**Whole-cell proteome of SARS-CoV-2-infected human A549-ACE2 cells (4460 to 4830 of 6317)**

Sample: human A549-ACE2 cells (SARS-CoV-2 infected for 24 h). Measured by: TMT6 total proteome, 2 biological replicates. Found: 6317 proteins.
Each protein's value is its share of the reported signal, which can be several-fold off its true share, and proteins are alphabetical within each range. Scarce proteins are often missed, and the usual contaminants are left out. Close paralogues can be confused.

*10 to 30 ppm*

| gene | description |
| --- | --- |
| A0A087WV05 | c-Myc-binding protein |
| A0A3B3ITX4 | Uncharacterized protein |
| ABL1 | Tyrosine-protein kinase ABL1 |
| ACAD8 | Isobutyryl-CoA dehydrogenase, mitochondrial |
| ACOT11 | Acyl-coenzyme A thioesterase 11 |
| ACOX3 | Peroxisomal acyl-coenzyme A oxidase 3 |
| AGAP3 | Arf-GAP with GTPase, ANK repeat and PH domain-containing protein 3 |
| AGPAT1 | 1-acyl-sn-glycerol-3-phosphate acyltransferase alpha |
| AGPAT5 | 1-acyl-sn-glycerol-3-phosphate acyltransferase epsilon |
| AJUBA | LIM domain-containing protein ajuba |
| AK6 | Adenylate kinase isoenzyme 6 |
| AMZ2 | Archaemetzincin-2 |
| ANGEL2 | Protein angel homolog 2 |
| ANKS3 | Ankyrin repeat and SAM domain-containing protein 3 |
| AP4M1 | AP-4 complex subunit mu-1 |
| APAF1 | Apoptotic protease-activating factor 1 |
| APOBEC3B | DNA dC->dU-editing enzyme APOBEC-3B |
| ARHGEF28 | Rho guanine nucleotide exchange factor 28 |
| ARMC1 | Armadillo repeat-containing protein 1 |
| ARNT | Aryl hydrocarbon receptor nuclear translocator |
| ASB9 | Ankyrin repeat and SOCS box protein 9 |
| ATAD5 | ATPase family AAA domain-containing protein 5 |
| ATF2 | Cyclic AMP-dependent transcription factor ATF-2 |
| ATF7IP | Activating transcription factor 7-interacting protein 1 |
| ATG101 | Autophagy-related protein 101 |
| ATG2A | Autophagy-related protein 2 homolog A |
| ATG2B | Autophagy-related protein 2 homolog B |
| ATG4B | Cysteine protease |
| ATN1 | Atrophin-1 |
| ATP11C | Phospholipid-transporting ATPase |
| ATP8B1 | Phospholipid-transporting ATPase |
| ATP9A | Phospholipid-transporting ATPase |
| AXL | Receptor protein-tyrosine kinase |
| B3GAT3 | Galactosylgalactosylxylosylprotein 3-beta-glucuronosyltransferase 3 |
| B4GAT1 | Beta-1,4-glucuronyltransferase 1 |
| BACC1 | Chromosome 17 open reading frame 49 |
| BCAR3 | Breast cancer anti-estrogen resistance protein 3 |
| BCAS1 | Breast carcinoma-amplified sequence 1 |
| BCR | Breakpoint cluster region protein |
| BET1 | BET1 homolog |
| BET1L | BET1-like protein |
| BOLA3 | BolA-like protein 3 |
| BRCA1 | Breast cancer type 1 susceptibility protein |
| BRD1 | Bromodomain-containing protein 1 |
| C12orf45 | NOP protein chaperone 1 |
| C5orf22 | UPF0489 protein C5orf22 |
| CA9 | Carbonic anhydrase 9 |
| CAMLG | Calcium signal-modulating cyclophilin ligand |
| CASTOR2 | Cytosolic arginine sensor for mTORC1 subunit 2 |
| CBL | E3 ubiquitin-protein ligase CBL |
| CCNB2 | Cyclin B2 |
| CCNDBP1 | Cyclin-D1-binding protein 1 |
| CD276 | CD276 antigen |
| CDR2 | Cerebellar degeneration-related protein 2 |
| CHD9 | DNA helicase |
| CHTF18 | Chromosome transmission fidelity protein 18 homolog |
| CKMT1A | Creatine kinase U-type, mitochondrial |
| CLU | Clusterin |
| CMSS1 | Protein CMSS1 |
| CNOT7 | CCR4-NOT transcription complex subunit 7 |
| COBLL1 | Cordon-bleu protein-like 1 |
| COG6 | Conserved oligomeric Golgi complex subunit 6 |
| CRBN | Protein cereblon |
| CRELD1 | Protein disulfide isomerase CRELD1 |
| CRYM | Ketimine reductase mu-crystallin |
| CTDNEP1 | CTD nuclear envelope phosphatase 1 |
| CTDSP1 | Protein-serine/threonine phosphatase |
| CUEDC2 | CUE domain-containing protein 2 |
| CXorf38 | Uncharacterized protein CXorf38 |
| CYBA | Cytochrome b-245 light chain |
| DAGLB | Diacylglycerol lipase-beta |
| DCAKD | Dephospho-CoA kinase domain-containing protein |
| DCDC2 | Doublecortin domain-containing protein 2 |
| DCTD | Deoxycytidylate deaminase |
| DCXR | L-xylulose reductase |
| DDC | Aromatic-L-amino-acid decarboxylase |
| DDHD2 | Triacylglycerol hydrolase DDHD2 |
| DDX49 | Probable ATP-dependent RNA helicase DDX49 |
| DGCR8 | Microprocessor complex subunit DGCR8 |
| DIS3L | DIS3-like exonuclease 1 |
| DMAC2L | ATP synthase subunit s, mitochondrial |
| DNAJB2 | DnaJ homolog subfamily B member 2 |
| DNAL1 | Dynein light chain 1, axonemal |
| DPP7 | Dipeptidyl peptidase 2 |
| DRAP1 | Dr1-associated corepressor |
| DUS3L | tRNA-dihydrouridine(47) synthase [NAD(P)(+)]-like |
| EBAG9 | Receptor-binding cancer antigen-expressed on SiSo cells |
| EEF1AKMT4 | EEF1A lysine methyltransferase 4 |
| EHMT2 | Histone-lysine N-methyltransferase EHMT2 |
| EIF5A2 | Eukaryotic translation initiation factor 5A |
| ELF3 | ETS-related transcription factor Elf-3 |
| ENGASE | Cytosolic endo-beta-N-acetylglucosaminidase |
| ENSA | Alpha-endosulfine |
| EPB41L5 | Band 4.1-like protein 5 |
| EPHB4 | Ephrin type-B receptor 4 |
| ERCC1 | DNA excision repair protein ERCC-1 |
| ERGIC2 | Endoplasmic reticulum-Golgi intermediate compartment protein 2 |
| EXOC6 | Exocyst complex component |
| EXOSC4 | Exosome complex component RRP41 |
| FAM120B | Constitutive coactivator of peroxisome proliferator-activated receptor gamma |
| FAM120C | Constitutive coactivator of PPAR-gamma-like protein 2 |
| FAM234A | Protein FAM234A |
| FAM32A | Protein FAM32A |
| FBH1 | DNA helicase |
| FGFR4 | Fibroblast growth factor receptor 4 |
| FIGNL1 | Fidgetin-like protein 1 |
| FLAD1 | FAD synthase |
| GABRB3 | Gamma-aminobutyric acid receptor subunit beta-3 |
| GALT | Galactose-1-phosphate uridylyltransferase |
| GAR1 | H/ACA ribonucleoprotein complex subunit 1 |
| GATD1 | Glutamine amidotransferase-like class 1 domain-containing protein 1 |
| GGA2 | ADP-ribosylation factor-binding protein GGA2 |
| GLT8D1 | Glycosyltransferase 8 domain-containing protein 1 |
| GLTP | Glycolipid transfer protein |
| GOLPH3 | Golgi phosphoprotein 3 |
| GOSR2 | Golgi SNAP receptor complex member 2 |
| GPN1 | GPN-loop GTPase 1 |
| GPR89A | Golgi pH regulator A |
| GPRC5C | G-protein-coupled receptor family C group 5 member C |
| GPRIN3 | G protein-regulated inducer of neurite outgrowth 3 |
| GSE1 | Genetic suppressor element 1 |
| GSTK1 | Glutathione S-transferase kappa |
| GTF2H3 | General transcription factor IIH subunit 3 |
| GTF3C6 | General transcription factor 3C polypeptide 6 |
| HAUS2 | HAUS augmin-like complex subunit 2 |
| HAUS7 | HAUS augmin-like complex subunit 7 |
| HDHD2 | Haloacid dehalogenase-like hydrolase domain-containing protein 2 |
| HDHD3 | Haloacid dehalogenase-like hydrolase domain-containing protein 3 |
| HEATR5B | HEAT repeat-containing protein 5B |
| HEATR6 | HEAT repeat-containing protein 6 |
| HLCS | Biotin--protein ligase |
| HMG20B | SWI/SNF-related matrix-associated actin-dependent regulator of chromatin subfamily E member 1-related |
| HPCAL1 | Hippocalcin-like protein 1 |
| HSP90AA4P | Putative heat shock protein HSP 90-alpha A4 |
| IFT122 | Intraflagellar transport protein 122 homolog |
| IFT43 | Intraflagellar transport protein 43 homolog |
| ING1 | Inhibitor of growth protein |
| INO80 | Chromatin-remodeling ATPase INO80 |
| INPP5K | Inositol polyphosphate 5-phosphatase K |
| INTS14 | Integrator complex subunit 14 |
| IRAK1 | Interleukin-1 receptor-associated kinase 1 |
| ITPKC | Inositol-trisphosphate 3-kinase C |
| JAGN1 | Protein jagunal homolog 1 |
| JAM3 | Junctional adhesion molecule C |
| KAT8 | Histone acetyltransferase KAT8 |
| KCTD1 | BTB/POZ domain-containing protein KCTD1 |
| KMT2D | Histone-lysine N-methyltransferase 2D |
| LDHAL6A | L-lactate dehydrogenase |
| LDLR | Low-density lipoprotein receptor |
| LIAS | Lipoyl synthase, mitochondrial |
| LIN54 | Protein lin-54 homolog |
| LPCAT4 | Lysophospholipid acyltransferase LPCAT4 |
| LRP6 | Low-density lipoprotein receptor-related protein |
| LSM14B | Protein LSM14 homolog B |
| LSM3 | U6 snRNA-associated Sm-like protein LSm3 |
| MAEA | E3 ubiquitin-protein transferase MAEA |
| MAFG | Transcription factor MafG |
| MAGI3 | Membrane-associated guanylate kinase, WW and PDZ domain-containing protein 3 |
| MALSU1 | Mitochondrial assembly of ribosomal large subunit protein 1 |
| MAP2 | Microtubule-associated protein |
| MAP2K7 | Dual specificity mitogen-activated protein kinase kinase 7 |
| MAP4K3 | Mitogen-activated protein kinase kinase kinase kinase 3 |
| MAPT | Microtubule-associated protein tau |
| MCM3AP | Germinal-center associated nuclear protein |
| MEN1 | Menin |
| METTL17 | Ribosome assembly protein METTL17, mitochondrial |
| METTL9 | Methyltransferase-like protein 9 |
| MFGE8 | Lactadherin |
| MFSD5 | Molybdate-anion transporter |
| MGAT2 | Alpha-1,6-mannosyl-glycoprotein 2-beta-N-acetylglucosaminyltransferase |
| MIDEAS | Mitotic deacetylase-associated SANT domain protein |
| MINDY3 | Ubiquitin carboxyl-terminal hydrolase MINDY-3 |
| MIX23 | Coiled-coil domain-containing protein 58 |
| MKLN1 | Muskelin |
| MLYCD | Malonyl-CoA decarboxylase, mitochondrial |
| MMTAG2 | Multiple myeloma tumor-associated protein 2 |
| MOB3A | MOB kinase activator 3A |
| MORF4L2 | Mortality factor 4-like protein 2 |
| MPG | DNA-3-methyladenine glycosylase |
| MRPL16 | Large ribosomal subunit protein uL16m |
| MRPL30 | Large ribosomal subunit protein uL30m |
| MRPL41 | Large ribosomal subunit protein mL41 |
| MRPL53 | Large ribosomal subunit protein mL53 |
| MTM1 | Myotubularin |
| MTMR9 | Myotubularin-related protein 9 |
| MTX2 | Metaxin-2 |
| MUC13 | Mucin-13 |
| MYO19 | Unconventional myosin-XIX |
| MYO5A | Unconventional myosin-Va |
| MYRF | Myelin regulatory factor |
| N4BP1 | NEDD4-binding protein 1 |
| NAB2 | NGFI-A-binding protein 2 |
| NAGA | Alpha-N-acetylgalactosaminidase |
| NAGLU | Alpha-N-acetylglucosaminidase |
| NAT1 | Arylamine N-acetyltransferase |
| NCAPD3 | Condensin-2 complex subunit D3 |
| NCAPG2 | Condensin-2 complex subunit G2 |
| NDUFA2 | NADH dehydrogenase [ubiquinone] 1 alpha subcomplex subunit 2 |
| NDUFAF1 | Complex I intermediate-associated protein 30, mitochondrial |
| NEK5 | Serine/threonine-protein kinase Nek5 |
| NEK7 | Serine/threonine-protein kinase Nek7 |
| NEMP1 | Nuclear envelope integral membrane protein 1 |
| NEURL4 | Neuralized-like protein 4 |
| NF1 | Neurofibromin |
| NME7 | Nucleoside diphosphate kinase 7 |
| NOL12 | Nucleolar protein 12 |
| NPC1 | NPC intracellular cholesterol transporter 1 |
| NRF1 | Nuclear respiratory factor 1 |
| NSL1 | Kinetochore-associated protein NSL1 homolog |
| NUDT19 | Acyl-coenzyme A diphosphatase NUDT19 |
| NUDT4B | Diphosphoinositol polyphosphate phosphohydrolase NUDT4B |
| NUF2 | Kinetochore protein Nuf2 |
| NUFIP1 | FMR1-interacting protein NUFIP1 |
| OSTF1 | Osteoclast-stimulating factor 1 |
| OXNAD1 | Oxidoreductase NAD-binding domain-containing protein 1 |
| OXR1 | Oxidation resistance protein 1 |
| P4HTM | Transmembrane prolyl 4-hydroxylase |
| PANK4 | 4'-phosphopantetheine phosphatase |
| PAXIP1 | PAX-interacting protein 1 |
| PCTP | Phosphatidylcholine transfer protein |
| PDE4B | 3',5'-cyclic-AMP phosphodiesterase 4B |
| PDE6D | Retinal rod rhodopsin-sensitive cGMP 3',5'-cyclic phosphodiesterase subunit delta |
| PDPK1 | 3-phosphoinositide-dependent protein kinase 1 |
| PDSS2 | All trans-polyprenyl-diphosphate synthase PDSS2 |
| PEAK1 | Inactive tyrosine-protein kinase PEAK1 |
| PEX1 | Peroxin-1 |
| PEX3 | Peroxisomal biogenesis factor 3 |
| PEX6 | Peroxisomal ATPase PEX6 |
| PFDN4 | Prefoldin subunit 4 |
| PGLS | 6-phosphogluconolactonase |
| PHF14 | PHD finger protein 14 |
| PHF20L1 | PHD finger protein 20-like protein 1 |
| PHIP | PH-interacting protein |
| PIAS4 | E3 SUMO-protein ligase PIAS4 |
| PIK3R2 | Phosphatidylinositol 3-kinase regulatory subunit beta |
| PLAU | Urokinase-type plasminogen activator |
| POLG2 | DNA polymerase subunit gamma-2 |
| PPP3CB | Serine/threonine-protein phosphatase 2B catalytic subunit beta isoform |
| PREPL | Prolyl endopeptidase-like |
| PREX1 | Phosphatidylinositol 3,4,5-trisphosphate-dependent Rac exchanger 1 protein |
| PRKD2 | Serine/threonine-protein kinase D2 |
| PRPF38A | Pre-mRNA-splicing factor 38A |
| PRR12 | Proline-rich protein 12 |
| PRTFDC1 | Phosphoribosyltransferase domain-containing protein 1 |
| PRUNE1 | Exopolyphosphatase PRUNE1 |
| PTAR1 | Protein prenyltransferase alpha subunit repeat-containing protein 1 |
| PTBP3 | Polypyrimidine tract-binding protein 3 |
| PTP4A1 | Protein tyrosine phosphatase type IVA 1 |
| PTPMT1 | Phosphatidylglycerophosphatase and protein-tyrosine phosphatase 1 |
| PTPRG | Receptor-type tyrosine-protein phosphatase gamma |
| PTPRK | Receptor-type tyrosine-protein phosphatase kappa |
| R3HDM1 | R3H domain-containing protein 1 |
| RAB23 | Ras-related protein Rab-23 |
| RABL2A | Rab-like protein 2A |
| RAD51AP1 | RAD51-associated protein 1 |
| RALGPS2 | Ras-specific guanine nucleotide-releasing factor RalGPS2 |
| RARS2 | Probable arginine--tRNA ligase, mitochondrial |
| RBKS | Ribokinase |
| RBM42 | RNA-binding protein 42 |
| RCC1L | RCC1-like G exchanging factor-like protein |
| RCCD1 | RCC1 domain-containing protein 1 |
| RCL1 | RNA 3'-terminal phosphate cyclase-like protein |
| RHBDF2 | Inactive rhomboid protein 2 |
| RHOB | Rho-related GTP-binding protein RhoB |
| RIMOC1 | RAB7A-interacting MON1-CCZ1 complex subunit 1 |
| RMND1 | Required for meiotic nuclear division protein 1 homolog |
| RNF123 | E3 ubiquitin-protein ligase RNF123 |
| RNF167 | E3 ubiquitin-protein ligase RNF167 |
| RNF2 | E3 ubiquitin-protein ligase RING2 |
| RNGTT | mRNA-capping enzyme |
| RPF1 | Ribosome production factor 1 |
| RPL26L1 | Ribosomal protein uL24-like |
| RPP30 | Ribonuclease P protein subunit p30 |
| RPS4Y1 | 40S ribosomal protein S4, Y isoform 1 |
| RPTOR | Regulatory-associated protein of mTOR |
| RPUSD3 | Mitochondrial mRNA pseudouridine synthase RPUSD3 |
| RPUSD4 | Pseudouridylate synthase RPUSD4, mitochondrial |
| RRAGB | Ras-related GTP-binding protein B |
| SACS | Sacsin |
| SAP30L | Histone deacetylase complex subunit SAP30L |
| SARNP | SAP domain-containing ribonucleoprotein |
| SARS2 | Seryl-tRNA synthetase |
| SASS6 | Spindle assembly abnormal protein 6 homolog |
| SBF1 | Myotubularin-related protein 5 |
| SCARB1 | SCARB1 protein |
| SCFD2 | Sec1 family domain-containing protein 2 |
| SCML2 | Sex comb on midleg-like protein 2 |
| SDC1 | Syndecan-1 |
| SDF2 | Stromal cell-derived factor 2 |
| SEC14L4 | SEC14-like protein 4 |
| SFXN4 | Sideroflexin-4 |
| SGPP1 | Sphingosine-1-phosphate phosphatase 1 |
| SIN3B | Paired amphipathic helix protein Sin3b |
| SINHCAF | SIN3-HDAC complex-associated factor |
| SLC23A1 | Solute carrier family 23 member 1 |
| SLC25A17 | Peroxisomal membrane protein PMP34 |
| SPC25 | Kinetochore protein Spc25 |
| SPRYD7 | SPRY domain-containing protein 7 |
| SRXN1 | Sulfiredoxin-1 |
| SSU72 | RNA polymerase II subunit A C-terminal domain phosphatase SSU72 |
| STARD3NL | STARD3 N-terminal-like protein |
| STARD9 | StAR-related lipid transfer protein 9 |
| STAU2 | Double-stranded RNA-binding protein Staufen homolog 2 |
| STK3 | Serine/threonine-protein kinase 3 |
| SYNPO2 | Synaptopodin-2 |
| TADA3 | Transcriptional adapter 3 |
| TAF3 | Transcription initiation factor TFIID subunit 3 |
| TAF8 | TBP-associated factor 8 |
| TANC1 | Protein TANC1 |
| TASOR2 | Protein TASOR 2 |
| TBC1D17 | TBC1 domain family member 17 |
| TBC1D2 | TBC1 domain family member 2A |
| TBC1D22A | TBC1 domain family member 22A |
| TCF12 | Transcription factor 12 |
| TDRKH | Tudor and KH domain-containing protein |
| TFCP2 | Alpha-globin transcription factor CP2 |
| TGFBRAP1 | Transforming growth factor-beta receptor-associated protein 1 |
| TGIF1 | Homeobox protein TGIF1 |
| TIA1 | Nucleolysin TIA-1 isoform p40 |
| TIMP2 | Metalloproteinase inhibitor 2 |
| TIPIN | TIMELESS-interacting protein |
| TJAP1 | Tight junction-associated protein 1 |
| TMEM192 | Transmembrane protein 192 |
| TMEM201 | Transmembrane protein 201 |
| TMEM51 | Transmembrane protein 51 |
| TNFAIP8 | Tumor necrosis factor alpha-induced protein 8 |
| TONSL | Tonsoku-like protein |
| TOP3B | DNA topoisomerase |
| TPMT | Thiopurine S-methyltransferase |
| TRAPPC13 | Trafficking protein particle complex subunit 13 |
| TRMT112 | Multifunctional methyltransferase subunit TRM112-like protein |
| TRUB2 | Pseudouridylate synthase TRUB2, mitochondrial |
| TSPAN3 | Tetraspanin-3 |
| TTC38 | Tetratricopeptide repeat protein 38 |
| TTC39C | Tetratricopeptide repeat protein 39C |
| TTL | Tubulin--tyrosine ligase |
| TUT7 | Terminal uridylyltransferase 7 |
| TVP23C-CDRT4 | Golgi apparatus membrane protein TVP23 homolog |
| TYW1 | S-adenosyl-L-methionine-dependent tRNA 4-demethylwyosine synthase TYW1 |
| UBE2D1 | Ubiquitin-conjugating enzyme E2 D1 |
| UBE2D3 | Ubiquitin-conjugating enzyme E2 D3 |
| UBL4A | Ubiquitin-like protein 4A |
| UBXN8 | UBX domain-containing protein 8 |
| UEVLD | Ubiquitin-conjugating enzyme E2 variant 3 |
| UNC13B | Protein unc-13 homolog B |
| UQCR10 | Cytochrome b-c1 complex subunit 9 |
| USP4 | Ubiquitin carboxyl-terminal hydrolase 4 |
| VMA12 | Vacuolar ATPase assembly protein VMA12 |
| VPS25 | Vacuolar protein-sorting-associated protein 25 |
| VPS51 | Vacuolar protein sorting-associated protein 51 homolog |
| WBP4 | WW domain-binding protein 4 |
| WDFY1 | WD repeat and FYVE domain-containing protein 1 |
| WDR13 | WD repeat-containing protein 13 |
| WDR6 | tRNA (34-2'-O)-methyltransferase regulator WDR6 |
| WDR77 | Methylosome protein WDR77 |
| WDSUB1 | WD repeat, SAM and U-box domain-containing protein 1 |
| WIPF1 | WAS/WASL-interacting protein family member 1 |
| WWC1 | Protein KIBRA |
| WWOX | WW domain-containing oxidoreductase |
| YIF1A | Protein YIF1A |
| YIPF3 | Protein YIPF3 |
| YIPF4 | Protein YIPF4 |
| ZCCHC7 | Zinc finger CCHC domain-containing protein 7 |
| ZFY | Zinc finger Y-chromosomal protein |
| ZGPAT | Zinc finger CCCH-type with G patch domain-containing protein |
| ZNF48 | Zinc finger protein 48 |
| ZNF593 | Zinc finger protein 593 |
| ZNF687 | Zinc finger protein 687 |
| ZNF800 | Zinc finger protein 800 |
| ZNF830 | Zinc finger protein 830 |
| ZYG11B | Protein zyg-11 homolog B |